**Homo sapiens SLCO4C1 (Solute carrier organic anion transporter family member 4C1)**

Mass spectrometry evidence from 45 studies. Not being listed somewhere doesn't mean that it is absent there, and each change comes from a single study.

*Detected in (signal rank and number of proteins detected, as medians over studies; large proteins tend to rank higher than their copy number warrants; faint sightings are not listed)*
  blood neutrophils | no. 1000 of 3800 (9 studies, middle half 920 to 1500)
  kidney tubulointerstitium | no. 1700 of 6800 (1 study)
  neutrophils | no. 1500 of 3200 (3 studies, 1200 to 1700)
  mesenchymal stem cells | no. 1500 of 3300 (1 study)
  COR-L24 cells | no. 2700 of 8500 (1 study)
  kidney cortex | no. 2000 of 4600 (2 studies, 2000 to 2100)
  kidney | no. 2500 of 6400 (1 study)
  proximal tubular epithelial cells | no. 2700 of 6400 (1 study)
  renal proximal tubular epithelial cells (Homo sapiens with BK polyomavirus) | no. 3500 of 7500 (1 study)
  renal proximal tubular epithelial cells | no. 3500 of 7500 (1 study)
  naive pluripotent stem cells | no. 2900 of 4300 (1 study)
  kidney tubules | no. 3300 of 5000 (1 study)
  Ishikawa cells | no. 4300 of 6800 (1 study)
  HepG2 cells | no. 5100 of 7700 (3 studies, 2500 to 5200)
  Huh7 cells | no. 7100 of 11000 (1 study)

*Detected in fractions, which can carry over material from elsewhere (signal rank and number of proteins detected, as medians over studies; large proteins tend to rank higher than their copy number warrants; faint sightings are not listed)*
  amniotic fluid, extracellular vesicles | no. 300 of 4100 (2 studies, 250 to 360)
  urine, extracellular vesicles | no. 540 of 1900 (2 studies, 240 to 850)

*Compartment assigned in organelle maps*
  Golgi apparatus, including endosome and lysosome (UniProt gives basolateral cell membrane) | MCF7 cells

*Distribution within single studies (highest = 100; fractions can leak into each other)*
  BE-13 cells 100, CCRF-SB cells 91, COG-LL-356h cells 54, PEER cells 35, down to DND-41 cells 3
  COR-L24 cells 100

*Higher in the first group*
  human HCC827 lung adenocarcinoma cells; gefitinib-resistant HCC827/GR vs parental HCC827: quantified only in GR resistant (n=3)
  human HEK293 cells; ATP5F1B knockout vs wild type: 2-fold (n=3)
  human Huh7 hepatoma cells; 10 mM FAC vs untreated: 1.5-fold (n=4)
  human Ff-I01 iPSCs differentiated into hepatocyte-like cells in 2D culture; day 9 of differentiation vs day 0 iPSCs: 2-fold (n=3)
  human Ff-I01 iPSCs differentiated into hepatocyte-like cells in 2D culture; day 11 of differentiation vs day 0 iPSCs: 4.9-fold (n=3)
  human Ff-I01 iPSCs differentiated into hepatocyte-like cells in 2D culture; day 13 of differentiation vs day 0 iPSCs: 17-fold (n=3)
  human Ff-I01 iPSCs differentiated into hepatocyte-like cells in 2D culture; day 17 of differentiation vs day 0 iPSCs: 30-fold (n=2)
  human Ff-I01 iPSCs differentiated into hepatocyte-like cells in 2D culture; day 21 of differentiation vs day 0 iPSCs: 18-fold (n=3)
  human naive pluripotent stem cells differentiated in 2D culture toward trophectoderm; 2% DMSO vs N2B27 medium without DMSO: 2.2-fold

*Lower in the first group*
  extracellular vesicles isolated from human amniotic fluid; term vs second trimester gestation: 13-fold (n=6)
  human Calu-3 lung adenocarcinoma cells; alpha variant SARS-CoV-2 (3 days) vs not infected: 1.4-fold (n=3)
  human Calu-3 lung adenocarcinoma cells; alpha variant SARS-CoV-2 (7 days) vs not infected: 1.5-fold (n=3)
  embryoid bodies differentiated from human H9 embryonic stem cells vs human H9 embryonic stem cells; embryoid body differentiation vs undifferentiated stem cells: 1.7-fold (n=3)
  embryoid bodies differentiated from human HS980 embryonic stem cells vs human HS980 embryonic stem cells; embryoid body differentiation vs undifferentiated stem cells: 1.4-fold (n=3)
  human HepG2 hepatoma cells; diclofenac vs DMSO vehicle: 1.6-fold (n=3)
  induced hepatocytes differentiated from human iPSCs in culture vs human induced pluripotent stem cells; induced hepatocytes vs iPSCs, both control: 1.8-fold (n=5)
  adjacent non-tumour kidney tissue from patients with chromophobe renal cell carcinoma; chromophobe renal cell carcinoma tumour vs adjacent healthy kidney tissue: quantified only in healthy kidney (n=10)
  human MCF7 breast cancer cells; long-term estrogen-deprived (LTED) vs parental, both serum-starved and unstimulated: 1.6-fold (n=3)
  human MCF7 breast cancer cells; tamoxifen-resistant (TAMR) vs parental, both serum-starved and unstimulated: quantified only in parental 0 min (n=3)
  human MCF7 breast cancer cells; long-term estrogen deprivation vs parental regular medium: 2.4-fold (n=3)
  in vitro differentiated human SGBS adipocytes; 10 µM TBBPA vs DMSO (4 days): quantified only in DMSO 4 days (n=4)
  in vitro differentiated human SGBS adipocytes; 10 µM TCBPA vs DMSO (4 days): 2.6-fold (n=4)
  in vitro differentiated human SGBS adipocytes; 10 µM TBBPA vs DMSO (8 days): quantified only in DMSO 8 days (n=4)
  in vitro differentiated human SGBS adipocytes; 10 µM TCBPA vs DMSO (8 days): quantified only in DMSO 8 days (n=4)

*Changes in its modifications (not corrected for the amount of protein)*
  S16 phosphorylation (Q6ZQN7): human MCF7 breast cancer cells; tamoxifen-resistant (TAMR) vs parental, both serum-starved and unstimulated: 34-fold lower (n=3)